# Bos taurus NID1 protein (NID1)

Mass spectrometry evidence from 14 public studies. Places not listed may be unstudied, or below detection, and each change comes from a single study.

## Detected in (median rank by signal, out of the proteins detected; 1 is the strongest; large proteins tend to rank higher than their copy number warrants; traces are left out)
anterior pituitary; rank 96 of 3800 (1 study)
skeletal muscle; rank 190 of 940 (1 study)
arcuate nucleus; rank 450 of 4300 (1 study)
rumen epithelium; rank 380 of 3000 (1 study)
longissimus thoracis muscle; rank 240 of 600 (1 study)
testis; rank 670 of 4400 (1 study)
corpus luteum; rank 670 of 1700 (1 study)
submandibular gland; rank 1100 of 3100 (1 study)
vitreous humor; rank 790 of 1200 (1 study)
kidney; rank 1800 of 5200 (1 study)
cumulus cells; rank 1400 of 2100 (1 study)
myoblasts; rank 3100 of 4800 (1 study)

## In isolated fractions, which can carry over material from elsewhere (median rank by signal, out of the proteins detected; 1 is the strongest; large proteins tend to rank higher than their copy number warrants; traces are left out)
ovarian cortex, decellularized extracellular matrix; rank 19 of 1900 (1 study)
oviduct, decellularized extracellular matrix; rank 28 of 2500 (1 study)
ovarian medulla, decellularized extracellular matrix; rank 28 of 2200 (1 study)
endometrium, decellularized extracellular matrix; rank 35 of 1900 (1 study)
heart, mitochondria; rank 740 of 3500 (1 study)

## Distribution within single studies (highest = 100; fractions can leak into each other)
ovarian cortex decellularized extracellular matrix 100, ovarian medulla decellularized extracellular matrix 68, oviduct decellularized extracellular matrix 64, endometrium decellularized extracellular matrix 28

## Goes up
estrous cycle day >18 vs day 13-17 (regression) [corpus luteum of German Fleckvieh dairy cows]: 2.6× (n=8)

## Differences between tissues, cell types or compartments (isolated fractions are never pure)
endometrium vs oviduct [Bos taurus decellularized extracellular matrix]: 2.2× lower (n=10)